Aedes aegypti AaeL_AAEL007297 26S proteasome regulatory subunit 6B

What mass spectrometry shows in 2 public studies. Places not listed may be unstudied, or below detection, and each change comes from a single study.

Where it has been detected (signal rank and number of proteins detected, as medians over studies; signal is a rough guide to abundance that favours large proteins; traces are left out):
Aag-2 cells  #230 of 1400 (1 study)
Aag-2 cells (Aedes aegypti with Chikungunya virus)  #230 of 1300 (1 study)
midgut  #760 of 2900 (1 study)